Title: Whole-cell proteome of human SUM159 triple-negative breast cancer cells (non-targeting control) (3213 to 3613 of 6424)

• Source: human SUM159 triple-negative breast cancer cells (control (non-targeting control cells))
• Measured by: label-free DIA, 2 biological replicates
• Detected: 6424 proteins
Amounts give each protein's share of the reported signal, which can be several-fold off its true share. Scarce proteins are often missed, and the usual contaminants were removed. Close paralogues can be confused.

3213. ALDH7A1 Alpha-aminoadipic semialdehyde dehydrogenase | 23 ppm
3214. MON2 Protein MON2 homolog | 23 ppm
3215. TCIRG1 V-type proton ATPase 116 kDa subunit a 3 | 23 ppm
3216. HIKESHI Protein Hikeshi | 23 ppm
3217. FAM120C Constitutive coactivator of PPAR-gamma-like protein 2 | 23 ppm
3218. MGST3 Glutathione S-transferase 3, mitochondrial | 23 ppm
3219. GEMIN6 Gem-associated protein 6 | 23 ppm
3220. SVIL Supervillin | 23 ppm
3221. LIMD1 LIM domain-containing protein 1 | 23 ppm
3222. WDR44 WD repeat-containing protein 44 | 23 ppm
3223. TP53 Cellular tumor antigen p53 | 23 ppm
3224. CYRIB CYFIP-related Rac1 interactor B | 23 ppm
3225. RANBP9 Ran-binding protein 9 | 23 ppm
3226. CDK12 Cyclin-dependent kinase 12 | 23 ppm
3227. TTC27 Tetratricopeptide repeat protein 27 | 23 ppm
3228. RBMS3 RNA-binding motif, single-stranded-interacting protein 3 | 23 ppm
3229. PMM2 Phosphomannomutase 2 | 23 ppm
3230. GSKIP GSK3B-interacting protein | 23 ppm
3231. DPH1 2-(3-amino-3-carboxypropyl)histidine synthase subunit 1 | 23 ppm
3232. EXOC6 Exocyst complex component 6 | 23 ppm
3233. DDB2 DNA damage-binding protein 2 | 23 ppm
3234. TGFB1I1 Transforming growth factor beta-1-induced transcript 1 protein | 23 ppm
3235. BRAT1 Integrator complex assembly factor BRAT1 | 23 ppm
3236. VTI1B Vesicle transport through interaction with t-SNAREs homolog 1B | 23 ppm
3237. ADPRS ADP-ribosylhydrolase ARH3 | 23 ppm
3238. MYC Myc proto-oncogene protein | 23 ppm
3239. PANK4 4'-phosphopantetheine phosphatase | 23 ppm
3240. DTX3L E3 ubiquitin-protein ligase DTX3L | 23 ppm
3241. NT5E 5'-nucleotidase | 23 ppm
3242. ATP5MG ATP synthase F(0) complex subunit g, mitochondrial | 23 ppm
3243. C3 Complement C3 | 23 ppm
3244. BRAP BRCA1-associated protein | 23 ppm
3245. NAA20 N-alpha-acetyltransferase 20 | 23 ppm
3246. CARMIL2 Capping protein, Arp2/3 and myosin-I linker protein 2 | 23 ppm
3247. FOXRED1 FAD-dependent oxidoreductase domain-containing protein 1 | 23 ppm
3248. NUP42 Nucleoporin NUP42 | 23 ppm
3249. HP1BP3 Heterochromatin protein 1-binding protein 3 | 23 ppm
3250. NKTR NK-tumor recognition protein | 23 ppm
3251. RNASEH2A Ribonuclease H2 subunit A | 23 ppm
3252. EXOC2 Exocyst complex component 2 | 23 ppm
3253. TRIM11 E3 ubiquitin-protein ligase TRIM11 | 23 ppm
3254. PDCL Phosducin-like protein | 23 ppm
3255. CDK11A Cyclin-dependent kinase 11A | 23 ppm
3256. EHBP1 EH domain-binding protein 1 | 23 ppm
3257. ITPRID2 Protein ITPRID2 | 23 ppm
3258. CPNE7 Copine-7 | 23 ppm
3259. MTHFS 5-formyltetrahydrofolate cyclo-ligase | 23 ppm
3260. NACC1 Nucleus accumbens-associated protein 1 | 23 ppm
3261. CDKAL1 Threonylcarbamoyladenosine tRNA methylthiotransferase | 23 ppm
3262. SMC5 Structural maintenance of chromosomes protein 5 | 23 ppm
3263. ATF4 Cyclic AMP-dependent transcription factor ATF-4 | 23 ppm
3264. TCF20 Transcription factor 20 | 23 ppm
3265. ATG5 Autophagy protein 5 | 23 ppm
3266. THYN1 Thymocyte nuclear protein 1 | 23 ppm
3267. ABI2 Abl interactor 2 | 23 ppm
3268. GCC2 GRIP and coiled-coil domain-containing protein 2 | 23 ppm
3269. TNRC6A Trinucleotide repeat-containing gene 6A protein | 23 ppm
3270. CLPTM1L Lipid scramblase CLPTM1L | 23 ppm
3271. CLK3 Dual specificity protein kinase CLK3 | 23 ppm
3272. STRN Striatin | 23 ppm
3273. CA2 Carbonic anhydrase 2 | 23 ppm
3274. TNFAIP2 Tumor necrosis factor alpha-induced protein 2 | 23 ppm
3275. SMG8 Nonsense-mediated mRNA decay factor SMG8 | 23 ppm
3276. RNF213 E3 ubiquitin-protein ligase RNF213 | 23 ppm
3277. BRD2 Bromodomain-containing protein 2 | 23 ppm
3278. UBXN4 UBX domain-containing protein 4 | 22 ppm
3279. NUDT9 ADP-ribose pyrophosphatase, mitochondrial | 22 ppm
3280. TXNIP Thioredoxin-interacting protein | 22 ppm
3281. ZNF330 Zinc finger protein 330 | 22 ppm
3282. CORO1B Coronin-1B | 22 ppm
3283. DIAPH3 Protein diaphanous homolog 3 | 22 ppm
3284. ATM Serine-protein kinase ATM | 22 ppm
3285. CLCN7 H(+)/Cl(-) exchange transporter 7 | 22 ppm
3286. POLE3 DNA polymerase epsilon subunit 3 | 22 ppm
3287. STX6 Syntaxin-6 | 22 ppm
3288. BCAR3 Breast cancer anti-estrogen resistance protein 3 | 22 ppm
3289. KIAA1217 Sickle tail protein homolog | 22 ppm
3290. SPIN1 Spindlin-1 | 22 ppm
3291. SIPA1L1 Signal-induced proliferation-associated 1-like protein 1 | 22 ppm
3292. HACL1 2-hydroxyacyl-CoA lyase 1 | 22 ppm
3293. HINT3 Adenosine 5'-monophosphoramidase HINT3 | 22 ppm
3294. ACBD5 Acyl-CoA-binding domain-containing protein 5 | 22 ppm
3295. UQCRC1 Cytochrome b-c1 complex subunit 1, mitochondrial | 22 ppm
3296. HAUS6 HAUS augmin-like complex subunit 6 | 22 ppm
3297. RNGTT mRNA-capping enzyme | 22 ppm
3298. NEMF Ribosome quality control complex subunit NEMF | 22 ppm
3299. ERICH1 Glutamate-rich protein 1 | 22 ppm
3300. ACYP1 Acylphosphatase-1 | 22 ppm
3301. POU2F1 POU domain, class 2, transcription factor 1 | 22 ppm
3302. TSEN34 tRNA-splicing endonuclease subunit Sen34 | 22 ppm
3303. NDUFS8 NADH dehydrogenase [ubiquinone] iron-sulfur protein 8, mitochondrial | 22 ppm
3304. UBE2O (E3-independent) E2 ubiquitin-conjugating enzyme | 22 ppm
3305. DENND10 DENN domain-containing protein 10 | 22 ppm
3306. ASAP1 Arf-GAP with SH3 domain, ANK repeat and PH domain-containing protein 1 | 22 ppm
3307. PCF11 Pre-mRNA cleavage complex 2 protein Pcf11 | 22 ppm
3308. RUSC1 AP-4 complex accessory subunit RUSC1 | 22 ppm
3309. TOM1L2 TOM1-like protein 2 | 22 ppm
3310. TGFB1 Transforming growth factor beta-1 proprotein | 22 ppm
3311. CHMP2B Charged multivesicular body protein 2b | 22 ppm
3312. COPS3 COP9 signalosome complex subunit 3 | 22 ppm
3313. FAM76B Protein FAM76B | 22 ppm
3314. NADK2 NAD kinase 2, mitochondrial | 22 ppm
3315. PTGR2 Prostaglandin reductase 2 | 22 ppm
3316. DDX52 Probable ATP-dependent RNA helicase DDX52 | 22 ppm
3317. PHF5A PHD finger-like domain-containing protein 5A | 22 ppm
3318. TASOR2 Protein TASOR 2 | 22 ppm
3319. SFT2D3 Vesicle transport protein SFT2C | 22 ppm
3320. ECT2 Protein ECT2 | 22 ppm
3321. MTX1 Metaxin-1 | 22 ppm
3322. CDA Cytidine deaminase | 22 ppm
3323. PPP3R1 Calcineurin subunit B type 1 | 22 ppm
3324. CHD3 Chromodomain-helicase-DNA-binding protein 3 | 22 ppm
3325. NMNAT1 Nicotinamide/nicotinic acid mononucleotide adenylyltransferase 1 | 22 ppm
3326. SMG1 Serine/threonine-protein kinase SMG1 | 22 ppm
3327. FLOT2 Flotillin-2 | 22 ppm
3328. PTK7 Inactive tyrosine-protein kinase 7 | 22 ppm
3329. NXN Nucleoredoxin | 22 ppm
3330. ZNF146 Zinc finger protein OZF | 22 ppm
3331. KIRREL1 Kin of IRRE-like protein 1 | 22 ppm
3332. KCMF1 E3 ubiquitin-protein ligase KCMF1 | 22 ppm
3333. GMDS GDP-mannose 4,6 dehydratase | 22 ppm
3334. CIZ1 Cip1-interacting zinc finger protein | 22 ppm
3335. CYB5B Cytochrome b5 type B | 22 ppm
3336. NSMCE2 E3 SUMO-protein ligase NSE2 | 22 ppm
3337. UPP1 Uridine phosphorylase 1 | 22 ppm
3338. ITGA5 Integrin alpha-5 | 22 ppm
3339. GINS4 DNA replication complex GINS protein SLD5 | 22 ppm
3340. CEBPD CCAAT/enhancer-binding protein delta | 22 ppm
3341. UNG Uracil-DNA glycosylase | 22 ppm
3342. BRD7 Bromodomain-containing protein 7 | 22 ppm
3343. APOO MICOS complex subunit MIC26 | 22 ppm
3344. MGA MAX gene-associated protein | 22 ppm
3345. INTS10 Integrator complex subunit 10 | 22 ppm
3346. CMC1 COX assembly mitochondrial protein homolog | 22 ppm
3347. ADGRF5 Adhesion G protein-coupled receptor F5 | 22 ppm
3348. SCFD2 Sec1 family domain-containing protein 2 | 22 ppm
3349. EML2 Echinoderm microtubule-associated protein-like 2 | 22 ppm
3350. ARMH3 Armadillo-like helical domain-containing protein 3 | 22 ppm
3351. RNF40 E3 ubiquitin-protein ligase BRE1B | 22 ppm
3352. TTC5 Tetratricopeptide repeat protein 5 | 21 ppm
3353. ZFC3H1 Zinc finger C3H1 domain-containing protein | 21 ppm
3354. IRS2 Insulin receptor substrate 2 | 21 ppm
3355. GALNT1 Polypeptide N-acetylgalactosaminyltransferase 1 | 21 ppm
3356. PPP2R5C Serine/threonine-protein phosphatase 2A 56 kDa regulatory subunit gamma isoform | 21 ppm
3357. AP1G1 AP-1 complex subunit gamma-1 | 21 ppm
3358. SYNRG Synergin gamma | 21 ppm
3359. ERCC4 DNA repair endonuclease XPF | 21 ppm
3360. CDC42EP1 Cdc42 effector protein 1 | 21 ppm
3361. IDH2 Isocitrate dehydrogenase [NADP], mitochondrial | 21 ppm
3362. SGF29 SAGA-associated factor 29 | 21 ppm
3363. VPS13C Intermembrane lipid transfer protein VPS13C | 21 ppm
3364. HTT Huntingtin | 21 ppm
3365. FAM114A1 Protein NOXP20 | 21 ppm
3366. DOCK1 Dedicator of cytokinesis protein 1 | 21 ppm
3367. COX17 Cytochrome c oxidase copper chaperone | 21 ppm
3368. GTPBP2 GTP-binding protein 2 | 21 ppm
3369. CCDC71L Coiled-coil domain-containing protein 71L | 21 ppm
3370. GOLM1 Golgi membrane protein 1 | 21 ppm
3371. PAGE2B/PAGE2 Putative G antigen family E member 3 | 21 ppm
3372. NUP37 Nucleoporin Nup37 | 21 ppm
3373. SLC12A4 Solute carrier family 12 member 4 | 21 ppm
3374. NHLRC2 NHL repeat-containing protein 2 | 21 ppm
3375. MVD Diphosphomevalonate decarboxylase | 21 ppm
3376. VPS4B Vacuolar protein sorting-associated protein 4B | 21 ppm
3377. ABHD11 sn-1-specific diacylglycerol lipase ABHD11 | 21 ppm
3378. NVL Nuclear valosin-containing protein-like | 21 ppm
3379. AAR2 Protein AAR2 homolog | 21 ppm
3380. ATP13A1 Endoplasmic reticulum transmembrane helix translocase | 21 ppm
3381. GRIPAP1 GRIP1-associated protein 1 | 21 ppm
3382. CPT2 Carnitine O-palmitoyltransferase 2, mitochondrial | 21 ppm
3383. DIS3L2 DIS3-like exonuclease 2 | 21 ppm
3384. CIP2A Protein CIP2A | 21 ppm
3385. PRRC2B Protein PRRC2B | 21 ppm
3386. RERE Arginine-glutamic acid dipeptide repeats protein | 21 ppm
3387. STK24 Serine/threonine-protein kinase 24 | 21 ppm
3388. ZWILCH Protein zwilch homolog | 21 ppm
3389. RNF31 E3 ubiquitin-protein ligase RNF31 | 21 ppm
3390. ARRDC1 Arrestin domain-containing protein 1 | 21 ppm
3391. ARHGEF12 Rho guanine nucleotide exchange factor 12 | 21 ppm
3392. ADNP2 Activity-dependent neuroprotector homeobox protein 2 | 21 ppm
3393. ICAM1 Intercellular adhesion molecule 1 | 21 ppm
3394. LSM4 U6 snRNA-associated Sm-like protein LSm4 | 21 ppm
3395. CASP4 Caspase-4 | 21 ppm
3396. LOXL2 Lysyl oxidase homolog 2 | 21 ppm
3397. MSI2 RNA-binding protein Musashi homolog 2 | 21 ppm
3398. PCM1 Pericentriolar material 1 protein | 21 ppm
3399. AGAP3 Arf-GAP with GTPase, ANK repeat and PH domain-containing protein 3 | 21 ppm
3400. SIRT1 NAD-dependent protein deacetylase sirtuin-1 | 21 ppm
3401. BST2 Bone marrow stromal antigen 2 | 21 ppm
3402. TBC1D17 TBC1 domain family member 17 | 21 ppm
3403. CNOT4 CCR4-NOT transcription complex subunit 4 | 21 ppm
3404. NTHL1 Endonuclease III-like protein 1 | 21 ppm
3405. ADD1 Alpha-adducin | 21 ppm
3406. KDM1B Lysine-specific histone demethylase 2 | 21 ppm
3407. MTHFSD Methenyltetrahydrofolate synthase domain-containing protein | 21 ppm
3408. LTN1 E3 ubiquitin-protein ligase listerin | 21 ppm
3409. TSFM Elongation factor Ts, mitochondrial | 21 ppm
3410. HMMR Hyaluronan mediated motility receptor | 21 ppm
3411. METTL16 RNA N(6)-adenosine-methyltransferase METTL16 | 21 ppm
3412. SMARCD2 SWI/SNF-related matrix-associated actin-dependent regulator of chromatin subfamily D member 2 | 21 ppm
3413. AGFG2 Arf-GAP domain and FG repeat-containing protein 2 | 21 ppm
3414. SURF2 Surfeit locus protein 2 | 21 ppm
3415. MIS18BP1 Mis18-binding protein 1 | 21 ppm
3416. EIPR1 EARP and GARP complex-interacting protein 1 | 21 ppm
3417. BCR Breakpoint cluster region protein | 21 ppm
3418. MRPL21 Large ribosomal subunit protein bL21m | 21 ppm
3419. MAP3K7 Mitogen-activated protein kinase kinase kinase 7 | 21 ppm
3420. SPRYD4 SPRY domain-containing protein 4 | 21 ppm
3421. MSH3 DNA mismatch repair protein Msh3 | 21 ppm
3422. ARF5 ADP-ribosylation factor 5 | 21 ppm
3423. MRPL19 Large ribosomal subunit protein bL19m | 21 ppm
3424. CHD2 Chromodomain-helicase-DNA-binding protein 2 | 21 ppm
3425. STARD13 StAR-related lipid transfer protein 13 | 21 ppm
3426. NAA50 N-alpha-acetyltransferase 50 | 21 ppm
3427. FAM169A Soluble lamin-associated protein of 75 kDa | 21 ppm
3428. CD59 CD59 glycoprotein | 21 ppm
3429. RAB4A Ras-related protein Rab-4A | 21 ppm
3430. PMS1 PMS1 protein homolog 1 | 20 ppm
3431. AGO1 Protein argonaute-1 | 20 ppm
3432. SCLY Selenocysteine lyase | 20 ppm
3433. ARAF Serine/threonine-protein kinase A-Raf | 20 ppm
3434. ALDH1B1 Aldehyde dehydrogenase X, mitochondrial | 20 ppm
3435. FADS1 Acyl-CoA (8-3)-desaturase | 20 ppm
3436. DSN1 Kinetochore-associated protein DSN1 homolog | 20 ppm
3437. TOPBP1 DNA topoisomerase 2-binding protein 1 | 20 ppm
3438. CSPG4 Chondroitin sulfate proteoglycan 4 | 20 ppm
3439. ARHGAP17 Rho GTPase-activating protein 17 | 20 ppm
3440. ATG7 Ubiquitin-like modifier-activating enzyme ATG7 | 20 ppm
3441. LZIC Protein LZIC | 20 ppm
3442. LENG9 Leukocyte receptor cluster member 9 | 20 ppm
3443. TAF1C TATA box-binding protein-associated factor RNA polymerase I subunit C | 20 ppm
3444. RNPC3 RNA-binding region-containing protein 3 | 20 ppm
3445. ATP5F1D ATP synthase F(1) complex subunit delta, mitochondrial | 20 ppm
3446. GBP1 Guanylate-binding protein 1 | 20 ppm
3447. TMEM11 Transmembrane protein 11, mitochondrial | 20 ppm
3448. MIEN1 Migration and invasion enhancer 1 | 20 ppm
3449. R3HCC1 R3H and coiled-coil domain-containing protein 1 | 20 ppm
3450. EHBP1L1 EH domain-binding protein 1-like protein 1 | 20 ppm
3451. CHCHD5 Coiled-coil-helix-coiled-coil-helix domain-containing protein 5 | 20 ppm
3452. BCKDHB 2-oxoisovalerate dehydrogenase subunit beta, mitochondrial | 20 ppm
3453. BCS1L Mitochondrial chaperone BCS1 | 20 ppm
3454. HERC1 Probable E3 ubiquitin-protein ligase HERC1 | 20 ppm
3455. ACOT8 Acyl-coenzyme A thioesterase 8 | 20 ppm
3456. PAXIP1 PAX-interacting protein 1 | 20 ppm
3457. TRIM58 E3 ubiquitin-protein ligase TRIM58 | 20 ppm
3458. NPEPL1 Probable aminopeptidase NPEPL1 | 20 ppm
3459. SMARCAL1 SWI/SNF-related matrix-associated actin-dependent regulator of chromatin subfamily A-like protein 1 | 20 ppm
3460. CDH13 Cadherin-13 | 20 ppm
3461. VSNL1 Visinin-like protein 1 | 20 ppm
3462. RASAL2 Ras GTPase-activating protein nGAP | 20 ppm
3463. ZEB2 Zinc finger E-box-binding homeobox 2 | 20 ppm
3464. MMAB Corrinoid adenosyltransferase MMAB | 20 ppm
3465. SMPD4 Sphingomyelin phosphodiesterase 4 | 20 ppm
3466. TERF2 Telomeric repeat-binding factor 2 | 20 ppm
3467. APPL1 DCC-interacting protein 13-alpha | 20 ppm
3468. RIPK1 Receptor-interacting serine/threonine-protein kinase 1 | 20 ppm
3469. HAUS3 HAUS augmin-like complex subunit 3 | 20 ppm
3470. BMI1 Polycomb complex protein BMI-1 | 20 ppm
3471. CCDC127 Coiled-coil domain-containing protein 127 | 20 ppm
3472. PPP4R1 Serine/threonine-protein phosphatase 4 regulatory subunit 1 | 20 ppm
3473. ARMT1 Damage-control phosphatase ARMT1 | 20 ppm
3474. RUNX1 Runt-related transcription factor 1 | 20 ppm
3475. MED10 Mediator of RNA polymerase II transcription subunit 10 | 20 ppm
3476. CKMT1A Creatine kinase U-type, mitochondrial | 20 ppm
3477. PI4K2A Phosphatidylinositol 4-kinase type 2-alpha | 20 ppm
3478. NDUFAF3 NADH dehydrogenase [ubiquinone] 1 alpha subcomplex assembly factor 3 | 20 ppm
3479. TRAPPC11 Trafficking protein particle complex subunit 11 | 20 ppm
3480. USP16 Ubiquitin carboxyl-terminal hydrolase 16 | 20 ppm
3481. SPRYD3 SPRY domain-containing protein 3 | 20 ppm
3482. SNIP1 Smad nuclear-interacting protein 1 | 20 ppm
3483. ARHGAP12 Rho GTPase-activating protein 12 | 20 ppm
3484. UBE2R2 Ubiquitin-conjugating enzyme E2 R2 | 20 ppm
3485. PIK3R4 Phosphoinositide 3-kinase regulatory subunit 4 | 20 ppm
3486. IRAK4 Interleukin-1 receptor-associated kinase 4 | 20 ppm
3487. UBAP1 Ubiquitin-associated protein 1 | 20 ppm
3488. FLYWCH1 FLYWCH-type zinc finger-containing protein 1 | 20 ppm
3489. FNDC3B Fibronectin type III domain-containing protein 3B | 20 ppm
3490. NENF Neudesin | 20 ppm
3491. ATP6AP1 V-type proton ATPase subunit S1 | 20 ppm
3492. KIAA1671 Uncharacterized protein KIAA1671 | 20 ppm
3493. VPS51 Vacuolar protein sorting-associated protein 51 homolog | 20 ppm
3494. GAN Gigaxonin | 20 ppm
3495. PRDX2 Peroxiredoxin-2 | 20 ppm
3496. STK38 Serine/threonine-protein kinase 38 | 20 ppm
3497. WASL Actin nucleation-promoting factor WASL | 20 ppm
3498. FAM32A Protein FAM32A | 20 ppm
3499. RELCH RAB11-binding protein RELCH | 20 ppm
3500. TNPO2 Transportin-2 | 20 ppm
3501. ITGA6 Integrin alpha-6 | 20 ppm
3502. KIF14 Kinesin-like protein KIF14 | 20 ppm
3503. GLCE D-glucuronyl C5-epimerase | 19 ppm
3504. NDE1 Nuclear distribution protein nudE homolog 1 | 19 ppm
3505. DHX57 Putative ATP-dependent RNA helicase DHX57 | 19 ppm
3506. ANK3 Ankyrin-3 | 19 ppm
3507. JADE3 Protein Jade-3 | 19 ppm
3508. WDFY2 WD repeat and FYVE domain-containing protein 2 | 19 ppm
3509. NRP1 Neuropilin-1 | 19 ppm
3510. CD55 Complement decay-accelerating factor | 19 ppm
3511. FHL2 Four and a half LIM domains protein 2 | 19 ppm
3512. TPMT Thiopurine S-methyltransferase | 19 ppm
3513. DDIT4 DNA damage-inducible transcript 4 protein | 19 ppm
3514. ZNF512 Zinc finger protein 512 | 19 ppm
3515. CAP2 Adenylyl cyclase-associated protein 2 | 19 ppm
3516. MYO9B Unconventional myosin-IXb | 19 ppm
3517. OSBPL8 Oxysterol-binding protein-related protein 8 | 19 ppm
3518. MTDH Protein LYRIC | 19 ppm
3519. NEK7 Serine/threonine-protein kinase Nek7 | 19 ppm
3520. MIA3 Transport and Golgi organization protein 1 homolog | 19 ppm
3521. SLC39A14 Metal cation symporter ZIP14 | 19 ppm
3522. MCEE Methylmalonyl-CoA epimerase, mitochondrial | 19 ppm
3523. COIL Coilin | 19 ppm
3524. RBM42 RNA-binding protein 42 | 19 ppm
3525. MOCOS Molybdenum cofactor sulfurase | 19 ppm
3526. SPAG7 Sperm-associated antigen 7 | 19 ppm
3527. ZNF24 Zinc finger protein 24 | 19 ppm
3528. STAP2 Signal-transducing adaptor protein 2 | 19 ppm
3529. EDEM1 ER degradation-enhancing alpha-mannosidase-like protein 1 | 19 ppm
3530. RANBP10 Ran-binding protein 10 | 19 ppm
3531. BANP Protein BANP | 19 ppm
3532. DTNB Dystrobrevin beta | 19 ppm
3533. ZBTB7B Zinc finger and BTB domain-containing protein 7B | 19 ppm
3534. CNPY4 Protein canopy homolog 4 | 19 ppm
3535. STAT5B Signal transducer and activator of transcription 5B | 19 ppm
3536. BABAM1 BRISC and BRCA1-A complex member 1 | 19 ppm
3537. CENPS Centromere protein S | 19 ppm
3538. PRDM2 PR domain zinc finger protein 2 | 19 ppm
3539. BCL3 B-cell lymphoma 3 protein | 19 ppm
3540. CUX1 Homeobox protein cut-like 1 | 19 ppm
3541. GLTP Glycolipid transfer protein | 19 ppm
3542. PEX19 Peroxisomal biogenesis factor 19 | 19 ppm
3543. BANF1 Barrier-to-autointegration factor | 19 ppm
3544. MLF2 Myeloid leukemia factor 2 | 19 ppm
3545. PRPSAP1 Phosphoribosyl pyrophosphate synthase-associated protein 1 | 19 ppm
3546. TAF2 Transcription initiation factor TFIID subunit 2 | 19 ppm
3547. PRKAR1A cAMP-dependent protein kinase type I-alpha regulatory subunit | 19 ppm
3548. MED26 Mediator of RNA polymerase II transcription subunit 26 | 19 ppm
3549. GPAA1 GPI-anchor transamidase component GPAA1 | 19 ppm
3550. TAF1 Transcription initiation factor TFIID subunit 1 | 19 ppm
3551. NSMCE4A Non-structural maintenance of chromosomes element 4 homolog A | 19 ppm
3552. USF1 Upstream stimulatory factor 1 | 19 ppm
3553. RAB1A Ras-related protein Rab-1A | 19 ppm
3554. ESS2 Splicing factor ESS-2 homolog | 19 ppm
3555. MMP19 Matrix metalloproteinase-19 | 19 ppm
3556. AKAP9 A-kinase anchor protein 9 | 19 ppm
3557. ANKMY2 Ankyrin repeat and MYND domain-containing protein 2 | 19 ppm
3558. MED25 Mediator of RNA polymerase II transcription subunit 25 | 19 ppm
3559. ZCCHC3 Zinc finger CCHC domain-containing protein 3 | 19 ppm
3560. ZBED1 E3 SUMO-protein ligase ZBED1 | 19 ppm
3561. VAV2 Guanine nucleotide exchange factor VAV2 | 19 ppm
3562. GTF2H2 General transcription factor IIH subunit 2 | 19 ppm
3563. GMNN Geminin | 19 ppm
3564. DROSHA Ribonuclease 3 | 19 ppm
3565. EMC6 ER membrane protein complex subunit 6 | 19 ppm
3566. SQOR Sulfide:quinone oxidoreductase, mitochondrial | 19 ppm
3567. ZCCHC17 Zinc finger CCHC domain-containing protein 17 | 19 ppm
3568. GCLC Glutamate--cysteine ligase catalytic subunit | 19 ppm
3569. MECOM Histone-lysine N-methyltransferase MECOM | 19 ppm
3570. KDM5C Lysine-specific demethylase 5C | 19 ppm
3571. MIER1 Mesoderm induction early response protein 1 | 19 ppm
3572. DLD Dihydrolipoyl dehydrogenase, mitochondrial | 19 ppm
3573. ASL Argininosuccinate lyase | 19 ppm
3574. GNB4 Guanine nucleotide-binding protein subunit beta-4 | 19 ppm
3575. MRPL16 Large ribosomal subunit protein uL16m | 19 ppm
3576. EVI5 Ecotropic viral integration site 5 protein homolog | 19 ppm
3577. KBTBD2 Kelch repeat and BTB domain-containing protein 2 | 19 ppm
3578. DYNC1I2 Cytoplasmic dynein 1 intermediate chain 2 | 19 ppm
3579. RAD51C DNA repair protein RAD51 homolog 3 | 19 ppm
3580. RABEP1 Rab GTPase-binding effector protein 1 | 19 ppm
3581. ABRAXAS1 BRCA1-A complex subunit Abraxas 1 | 19 ppm
3582. ARMCX3 Armadillo repeat-containing X-linked protein 3 | 19 ppm
3583. DPCD Protein DPCD | 19 ppm
3584. DAG1 Dystroglycan 1 | 19 ppm
3585. TAF9B Transcription initiation factor TFIID subunit 9B | 19 ppm
3586. MRPS31 Small ribosomal subunit protein mS31 | 18 ppm
3587. DLGAP5 Disks large-associated protein 5 | 18 ppm
3588. MED30 Mediator of RNA polymerase II transcription subunit 30 | 18 ppm
3589. C11orf54 Ester hydrolase C11orf54 | 18 ppm
3590. UBP1 Upstream-binding protein 1 | 18 ppm
3591. UBE2S Ubiquitin-conjugating enzyme E2 S | 18 ppm
3592. EP400 E1A-binding protein p400 | 18 ppm
3593. ACAD9 Complex I assembly factor ACAD9, mitochondrial | 18 ppm
3594. TSSC4 U5 small nuclear ribonucleoprotein TSSC4 | 18 ppm
3595. SKA2 Spindle and kinetochore-associated protein 2 | 18 ppm
3596. RAB35 Ras-related protein Rab-35 | 18 ppm
3597. MFN2 Mitofusin-2 | 18 ppm
3598. CANT1 Soluble calcium-activated nucleotidase 1 | 18 ppm
3599. CHMP3 Charged multivesicular body protein 3 | 18 ppm
3600. NAPG Gamma-soluble NSF attachment protein | 18 ppm
3601. DAB2 Disabled homolog 2 | 18 ppm
3602. PDXP Chronophin | 18 ppm
3603. BARD1 BRCA1-associated RING domain protein 1 | 18 ppm
3604. STK4 Serine/threonine-protein kinase 4 | 18 ppm
3605. VPS18 Vacuolar protein sorting-associated protein 18 homolog | 18 ppm
3606. MAU2 MAU2 chromatid cohesion factor homolog | 18 ppm
3607. ERBIN Erbin | 18 ppm
3608. HAUS4 HAUS augmin-like complex subunit 4 | 18 ppm
3609. NDC1 Nucleoporin NDC1 | 18 ppm
3610. UTP3 Something about silencing protein 10 | 18 ppm
3611. GPCPD1 Glycerophosphocholine phosphodiesterase GPCPD1 | 18 ppm
3612. OGDH 2-oxoglutarate dehydrogenase complex component E1 | 18 ppm
3613. GLIPR1 Glioma pathogenesis-related protein 1 | 18 ppm